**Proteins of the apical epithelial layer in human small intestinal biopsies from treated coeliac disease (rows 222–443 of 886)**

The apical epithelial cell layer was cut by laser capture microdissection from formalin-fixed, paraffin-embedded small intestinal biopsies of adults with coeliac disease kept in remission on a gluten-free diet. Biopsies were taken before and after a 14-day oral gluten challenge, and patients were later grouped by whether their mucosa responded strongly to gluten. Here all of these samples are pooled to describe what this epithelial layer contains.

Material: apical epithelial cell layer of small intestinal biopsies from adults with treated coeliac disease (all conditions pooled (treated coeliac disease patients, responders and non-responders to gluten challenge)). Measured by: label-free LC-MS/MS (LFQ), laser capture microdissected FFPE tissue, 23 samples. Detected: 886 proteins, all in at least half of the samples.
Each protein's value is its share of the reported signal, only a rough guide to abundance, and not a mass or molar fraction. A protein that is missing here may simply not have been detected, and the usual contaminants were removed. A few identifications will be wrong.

Cathepsin D (CTSD): 0.066%; Cadherin-17 (CDH17): 0.065%; PDZ and LIM domain protein 2 (PDLIM2): 0.065%; Electron transfer flavoprotein subunit alpha, mitochondrial (ETFA): 0.065%; Proteasome subunit alpha type-1 (PSMA1): 0.065%; 3-hydroxyacyl-CoA dehydrogenase type-2 (HSD17B10): 0.064%; Glucose-6-phosphate isomerase (GPI): 0.064%; Acyl-CoA-binding protein (DBI): 0.064%; Small ribosomal subunit protein eS17 (RPS17): 0.063%; Large ribosomal subunit protein eL6 (RPL6): 0.063%; Small ribosomal subunit protein eS1 (RPS3A): 0.063%; Scinderin (SCIN): 0.062%; Serine hydroxymethyltransferase, cytosolic (SHMT1): 0.061%; Electrogenic aspartate/glutamate antiporter SLC25A13, mitochondrial (SLC25A13): 0.061%; Polypyrimidine tract-binding protein 1 (PTBP1): 0.06%; Ubiquitin carboxyl-terminal hydrolase 5 (USP5): 0.059%; Catenin alpha-1 (CTNNA1): 0.059%; Phenazine biosynthesis-like domain-containing protein (PBLD): 0.058%; 14-3-3 protein epsilon (YWHAE): 0.058%; Glutamate dehydrogenase 1, mitochondrial (GLUD1): 0.057%; 10 kDa heat shock protein, mitochondrial (HSPE1): 0.057%.
Unconventional myosin-VI (MYO6): 0.055%; Lamin-B1 (LMNB1): 0.055%; S-adenosylhomocysteine hydrolase-like protein 1 (AHCYL1): 0.054%; Fatty acid-binding protein 5 (FABP5): 0.053%; Annexin A11 (ANXA11): 0.052%; Ferritin light chain (FTL): 0.052%; Non-selective voltage-gated ion channel VDAC2 (VDAC2): 0.052%; MICOS complex subunit MIC60 (IMMT): 0.052%; Enoyl-CoA hydratase domain-containing protein 2, mitochondrial (ECHDC2): 0.052%; 55 kDa erythrocyte membrane protein (MPP1): 0.051%; NADPH--cytochrome P450 reductase (POR): 0.051%; Hexokinase HKDC1 (HKDC1): 0.051%; Large ribosomal subunit protein eL13 (RPL13): 0.051%; UDP-glucuronosyltransferase 2B17 (UGT2B17/UGT2B15): 0.051%; T-complex protein 1 subunit zeta (CCT6A): 0.05%; Citrate synthase, mitochondrial (CS): 0.05%; Small ribosomal subunit protein uS5 (RPS2): 0.05%; Glutamine--fructose-6-phosphate aminotransferase [isomerizing] 1 (GFPT1): 0.05%; 1-phosphatidylinositol 4,5-bisphosphate phosphodiesterase beta-3 (PLCB3): 0.05%; Small ribosomal subunit protein uS11 (RPS14): 0.05%; NADH dehydrogenase [ubiquinone] 1 beta subcomplex subunit 4 (NDUFB4): 0.05%.
Coatomer subunit gamma-1 (COPG1): 0.049%; Tubulin-specific chaperone A (TBCA): 0.049%; Protein ERGIC-53 (LMAN1): 0.049%; Immunoglobulin heavy constant alpha 1 (IGHA1): 0.049%; NAD(P) transhydrogenase, mitochondrial (NNT): 0.048%; Small nuclear ribonucleoprotein E (SNRPE): 0.048%; T-complex protein 1 subunit delta (CCT4): 0.046%; Aminopeptidase B (RNPEP): 0.046%; Guanidino acid hydrolase, mitochondrial (AGMAT): 0.046%; WD repeat-containing protein 1 (WDR1): 0.046%; Twinfilin-1 (TWF1): 0.046%; Calmodulin-3 (CALM3/CALM2/CALM1): 0.046%; Sodium-dependent neutral amino acid transporter B(0)AT1 (SLC6A19): 0.046%; Glutathione reductase, mitochondrial (GSR): 0.046%; Tubulin beta-2A chain (TUBB2A/TUBB2B): 0.046%; Isocitrate dehydrogenase [NADP], mitochondrial (IDH2): 0.045%; Protein S100-A6 (S100A6): 0.045%; Large ribosomal subunit protein uL6 (RPL9): 0.045%; 14-3-3 protein gamma (YWHAG): 0.045%; Ras-related protein Rab-5C (RAB5C): 0.044%; Toll-interacting protein (TOLLIP): 0.044%.
Heterochromatin protein 1-binding protein 3 (HP1BP3): 0.044%; Plakophilin-2 (PKP2): 0.044%; Staphylococcal nuclease domain-containing protein 1 (SND1): 0.043%; Phosphoenolpyruvate carboxykinase, cytosolic [GTP] (PCK1): 0.043%; Large ribosomal subunit protein uL11 (RPL12): 0.043%; Unconventional myosin-Id (MYO1D): 0.042%; Ribosome-binding protein 1 (RRBP1): 0.042%; Nucleophosmin (NPM1): 0.042%; Glutaredoxin-1 (GLRX): 0.042%; Protein disulfide-isomerase A4 (PDIA4): 0.042%; NADH dehydrogenase [ubiquinone] iron-sulfur protein 6, mitochondrial (NDUFS6): 0.041%; Glutathione S-transferase kappa 1 (GSTK1): 0.041%; Sulfotransferase 2A1 (SULT2A1): 0.04%; 2-hydroxyacyl-CoA lyase 2 (ILVBL): 0.04%; Short/branched chain specific acyl-CoA dehydrogenase, mitochondrial (ACADSB): 0.04%; Protein transport protein Sec23A (SEC23A): 0.04%; T-complex protein 1 subunit alpha (TCP1): 0.04%; Endoplasmic reticulum resident protein 44 (ERP44): 0.04%; T-complex protein 1 subunit theta (CCT8): 0.04%; Isocitrate dehydrogenase [NADP] cytoplasmic (IDH1): 0.04%; Small ribosomal subunit protein uS13 (RPS18): 0.04%.
Phenylalanine--tRNA ligase alpha subunit (FARSA): 0.039%; N(G),N(G)-dimethylarginine dimethylaminohydrolase 1 (DDAH1): 0.039%; Small ribosomal subunit protein eS12 (RPS12): 0.039%; All-trans-retinol dehydrogenase [NAD(+)] ADH4 (ADH4): 0.039%; Intestinal-type alkaline phosphatase (ALPI): 0.039%; Epidermal growth factor receptor kinase substrate 8-like protein 3 (EPS8L3): 0.039%; UDP-glucose 6-dehydrogenase (UGDH): 0.039%; Vigilin (HDLBP): 0.039%; Nucleolin (NCL): 0.039%; Vinculin (VCL): 0.038%; NADH dehydrogenase [ubiquinone] iron-sulfur protein 3, mitochondrial (NDUFS3): 0.038%; Nucleobindin-1 (NUCB1): 0.037%; 6-phosphogluconate dehydrogenase, decarboxylating (PGD): 0.037%; Pyridoxal kinase (PDXK): 0.037%; Leucine-rich repeat-containing protein 47 (LRRC47): 0.037%; Persulfide dioxygenase ETHE1, mitochondrial (ETHE1): 0.036%; Malate dehydrogenase, cytoplasmic (MDH1): 0.036%; THO complex subunit 4 (ALYREF): 0.036%; 14-3-3 protein eta (YWHAH): 0.036%; Desmoglein-2 (DSG2): 0.036%; Sorbitol dehydrogenase (SORD): 0.036%.
Xaa-Pro aminopeptidase 1 (XPNPEP1): 0.036%; Methionine adenosyltransferase 2 subunit beta (MAT2B): 0.035%; Coronin-1B (CORO1B): 0.035%; Heme oxygenase 1 (HMOX1): 0.035%; Sodium/potassium-transporting ATPase subunit beta-1 (ATP1B1): 0.035%; Aspartyl aminopeptidase (DNPEP): 0.035%; Membrane-associated progesterone receptor component 1 (PGRMC1): 0.035%; Eukaryotic translation initiation factor 6 (EIF6): 0.035%; Spliceosome RNA helicase DDX39B (DDX39B/DDX39A): 0.035%; Delta-1-pyrroline-5-carboxylate synthase (ALDH18A1): 0.034%; Unconventional myosin-XVB (MYO15B): 0.034%; Small ribosomal subunit protein eS7 (RPS7): 0.034%; Small ribosomal subunit protein eS28 (RPS28): 0.034%; Heterogeneous nuclear ribonucleoprotein R (HNRNPR): 0.034%; Cytochrome c oxidase subunit 6B1 (COX6B1): 0.033%; Tumor protein D52 (TPD52): 0.033%; ATP-dependent RNA helicase DDX3X (DDX3X): 0.033%; X-ray repair cross-complementing protein 6 (XRCC6): 0.033%; Partner of Y14 and mago (PYM1): 0.033%; Serpin B6 (SERPINB6): 0.033%; Fumarate hydratase, mitochondrial (FH): 0.033%.
Sedoheptulokinase (SHPK): 0.033%; Ketohexokinase (KHK): 0.033%; Acyl-coenzyme A thioesterase 1 (ACOT1/ACOT2): 0.032%; Cytosol aminopeptidase (LAP3): 0.032%; Intelectin-1 (ITLN1/ITLN2): 0.032%; Membrane-associated progesterone receptor component 2 (PGRMC2): 0.032%; Adenosylhomocysteinase (AHCY): 0.032%; Guanine nucleotide-binding protein subunit alpha-11 (GNA11): 0.031%; Large ribosomal subunit protein eL22 (RPL22): 0.031%; Glutamine--tRNA ligase (QARS1): 0.031%; T-complex protein 1 subunit gamma (CCT3): 0.031%; Far upstream element-binding protein 2 (KHSRP): 0.031%; Large ribosomal subunit protein eL24 (RPL24): 0.031%; Putative protein-lysine deacylase ABHD14B (ABHD14B): 0.03%; Heme-binding protein 1 (HEBP1): 0.03%; UMP-CMP kinase (CMPK1): 0.029%; Annexin A13 (ANXA13): 0.029%; Protein transport protein Sec24C (SEC24C): 0.029%; T-complex protein 1 subunit epsilon (CCT5): 0.029%; Small ribosomal subunit protein uS17 (RPS11): 0.029%; Probable ATP-dependent RNA helicase DDX17 (DDX17): 0.029%.
Xaa-Pro dipeptidase (PEPD): 0.028%; Cytochrome c oxidase subunit 4 isoform 1, mitochondrial (COX4I1): 0.028%; Haloacid dehalogenase-like hydrolase domain-containing protein 3 (HDHD3): 0.028%; Single-stranded DNA-binding protein, mitochondrial (SSBP1): 0.028%; Integrin beta-4 (ITGB4): 0.028%; 17-beta-hydroxysteroid dehydrogenase type 2 (HSD17B2): 0.028%; Mitogen-activated protein kinase 3 (MAPK3): 0.028%; Solute carrier family 2, facilitated glucose transporter member 5 (SLC2A5): 0.028%; Sideroflexin-3 (SFXN3): 0.027%; Proteasome subunit alpha type-5 (PSMA5): 0.027%; Transaldolase (TALDO1): 0.027%; 14-3-3 protein beta/alpha (YWHAB): 0.027%; Amine oxidase [flavin-containing] B (MAOB): 0.027%; Small ribosomal subunit protein eS21 (RPS21): 0.027%; Antigen peptide transporter 1 (TAP1): 0.027%; Cathepsin Z (CTSZ): 0.027%; Plakophilin-3 (PKP3): 0.027%; Cytochrome P450 3A4 (CYP3A4/CYP3A7): 0.027%; Core histone macro-H2A.1 (MACROH2A1): 0.027%; Myosin regulatory light chain 12A (MYL12A/MYL12B): 0.027%; Importin subunit beta-1 (KPNB1): 0.027%.
Cytochrome P450 4F3 (CYP4F3/CYP4F2): 0.027%; Acylamino-acid-releasing enzyme (APEH): 0.027%; Small ribosomal subunit protein eS8 (RPS8): 0.026%; Anterior gradient protein 3 (AGR3): 0.026%; Band 4.1-like protein 3 (EPB41L3): 0.026%; Cytoplasmic dynein 1 intermediate chain 2 (DYNC1I2): 0.026%; Dehydrogenase/reductase SDR family member 11 (DHRS11): 0.026%; Matrin-3 (MATR3): 0.026%; Proteasome subunit alpha type-3 (PSMA3): 0.026%; Voltage-gated monoatomic cation channel TMEM109 (TMEM109): 0.026%; Pyruvate dehydrogenase E1 component subunit beta, mitochondrial (PDHB): 0.025%; Large ribosomal subunit protein uL5 (RPL11): 0.025%; Transmembrane protein 256 (TMEM256): 0.025%; E3 ubiquitin-protein ligase HUWE1 (HUWE1): 0.025%; Splicing factor, proline- and glutamine-rich (SFPQ): 0.025%; NAD-dependent malic enzyme, mitochondrial (ME2): 0.025%; Plasma membrane calcium-transporting ATPase 1 (ATP2B1): 0.025%; Bifunctional phosphoribosylaminoimidazole carboxylase/phosphoribosylaminoimidazole succinocarboxamide synthetase (PAICS): 0.025%; SH3 domain-binding glutamic acid-rich-like protein 3 (SH3BGRL3): 0.025%; Large ribosomal subunit protein eL8 (RPL7A): 0.025%; Sterol carrier protein 2 (SCP2): 0.024%.
26S proteasome non-ATPase regulatory subunit 11 (PSMD11): 0.024%; Hydroxysteroid dehydrogenase-like protein 2 (HSDL2): 0.024%; Glyoxalase domain-containing protein 4 (GLOD4): 0.024%; Serine/threonine-protein phosphatase PP1-beta catalytic subunit (PPP1CB): 0.024%; Heterogeneous nuclear ribonucleoprotein H (HNRNPH1/HNRNPH2): 0.024%; Far upstream element-binding protein 1 (FUBP1): 0.024%; Cadherin-1 (CDH1): 0.024%; Adenylosuccinate synthetase isozyme 2 (ADSS2): 0.024%; Small ribosomal subunit protein RACK1 (RACK1): 0.024%; Spectrin alpha chain, non-erythrocytic 1 (SPTAN1): 0.024%; Short-chain specific acyl-CoA dehydrogenase, mitochondrial (ACADS): 0.024%; Leucine-rich PPR motif-containing protein, mitochondrial (LRPPRC): 0.023%; Xanthine dehydrogenase/oxidase (XDH): 0.023%; Ester hydrolase C11orf54 (C11orf54): 0.023%; Aromatic-L-amino-acid decarboxylase (DDC): 0.023%; Dihydropteridine reductase (QDPR): 0.023%; Caspase-1 (CASP1): 0.023%; Guanine nucleotide-binding protein G(I)/G(S)/G(T) subunit beta-1 (GNB1): 0.023%; Adipogenesis regulatory factor (ADIRF): 0.022%; HLA class II histocompatibility antigen, DRB1 beta chain (HLA-DRB1): 0.022%; Hephaestin (HEPH): 0.022%.
RNA-splicing ligase RtcB homolog (RTCB): 0.022%; Coatomer subunit delta (ARCN1): 0.022%; Elongation factor 1-delta (EEF1D): 0.022%; D-dopachrome decarboxylase (DDT/DDTL): 0.022%; Epoxide hydrolase 1 (EPHX1): 0.022%; Proteasome subunit alpha type-4 (PSMA4): 0.022%; Glycerol-3-phosphate dehydrogenase [NAD(+)], cytoplasmic (GPD1): 0.022%; Polyadenylate-binding protein 2 (PABPN1): 0.022%; Src substrate cortactin (CTTN): 0.022%; Glyoxylate reductase/hydroxypyruvate reductase (GRHPR): 0.022%; Plasma membrane ascorbate-dependent reductase CYBRD1 (CYBRD1): 0.021%; Ubiquitin-like modifier-activating enzyme 7 (UBA7): 0.021%.